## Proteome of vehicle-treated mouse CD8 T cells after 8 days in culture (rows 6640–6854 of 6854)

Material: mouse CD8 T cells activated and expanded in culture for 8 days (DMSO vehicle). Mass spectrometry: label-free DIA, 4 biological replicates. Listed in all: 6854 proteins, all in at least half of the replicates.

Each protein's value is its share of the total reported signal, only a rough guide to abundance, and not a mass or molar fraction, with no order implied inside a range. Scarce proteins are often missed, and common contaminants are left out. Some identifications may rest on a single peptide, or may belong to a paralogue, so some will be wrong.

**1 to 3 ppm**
  Agpat4

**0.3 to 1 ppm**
  Abhd4
  Abi2/Abi1
  Adhfe1
  Alg12
  Alg14
  Ammecr1
  Amy1/Amy2a5
  Ankrd40
  Ankrd49
  Ap4s1
  Arhgap5
  Atf6b
  Atg13
  Atp8a1
  Atxn1l
  B4gat1
  Bcl7a
  Bcorl1
  Bspry
  Capn5
  Caskin2/Lsm7
  Ccdc14
  Ccdc15
  Ccdc82
  Ccdc90b
  Ccr7
  Cd160
  Cdc42ep3
  Cdc7
  Cdh1
  Cep72
  Chchd5
  Clnk
  Cntn1
  Cpq
  Cps1
  Cramp1
  Csad
  Ctla2b
  Cuedc1
  Dapk3
  Dcun1d2
  Ddx11
  Depdc1b
  Des
  Dgkd
  Dnmbp
  Dolpp1
  Dsp
  Elavl4
  Erc1
  Fam117a
  Fam117b
  Fam219b
  Fam53b
  Fbxo21
  Fchsd1
  Fhip2b/Fhip2a
  Fundc1
  Gabpb1
  Glrx2
  Golga1
  Gpr171
  Gpsm2
  Gzme
  Herpud2
  Hinfp
  Hsh2d
  Hspg2
  Ift27
  Ing1
  Jup
  Kctd8
  Kctd9
  Kir3dl1
  Klhl20
  Klrb1c
  Leprot
  Lsm10
  Luzp1
  Lyset
  Matk
  Mbd4
  Mbtd1
  Mcoln2
  Med31
  Micall1
  Milr1
  Mrps18c
  Mterf3
  Mtln
  Mul1
  N4bp3
  Obi1
  Optn
  Osbpl10
  P4ha2
  Pcnx3
  Phf21a
  Phykpl
  Pigm
  Pigx
  Pim2
  Pld2
  Pomp
  Ppfia3/Ppfia2
  Ppp3r1
  Ppt2
  Ptdss2
  Ptpn3
  Pyurf
  Rab5if
  Rai14
  Ralgps2
  Rbm12b1
  Rfxap
  Rilpl1
  Rnf168
  Rpp25
  Scai
  Sesn1
  Sfmbt1
  Sh2d5
  Slc16a6
  Slc19a2
  Slc25a42
  Slc27a1
  Slc35b1
  Slc35d1
  Slc35e2a
  Slc36a1
  Slc39a4
  Slc43a2
  Slc4a8
  Slc9a9
  Snrnp35
  Snx10
  Snx4
  Socs1
  Spats2
  Sprtn
  Srr
  Ssh1
  Stxbp1
  Styk1
  Sugp2
  Taf13
  Tax1bp3
  Tcf3
  Tet2
  Tet3
  Thap4
  Tmem134
  Tmem135
  Tmem176a
  Tmem42
  Tnfsf10
  Tomm7
  Tor4a
  Traf3
  Trps1
  Txnl4a
  Ube2b
  Ube2g1
  Ubxn2b
  Usp11
  Vcpkmt
  Vkorc1
  Wdr25
  Xrcc3
  Zbtb14
  Zbtb17
  Zfand5
  Zfyve1
  Zfyve16
  Znf428
  Znf48
  Znf518a
  Znf787

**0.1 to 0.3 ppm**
  Accs
  C2cd3
  Ccdc91
  Ctnna2
  Ctnnd2/Pkp4
  Daam1
  Fem1b
  Fkbp11
  Fosl2
  Havcr2
  Lyrm9
  Lysmd1
  Macir
  Nrp1
  Pear1
  Pfkfb4
  Phlpp1
  Prickle3
  Rad1
  Rfxank
  Rnf135
  Rpap2
  Sass6
  Slc1a4
  Slfn5
  Sos1
  Spred2
  Stx2
  Swsap1
  Syk
  Tgoln2
  Yaf2

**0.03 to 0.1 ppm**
  Dgcr6
  Yes1

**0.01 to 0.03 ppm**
  Aif1l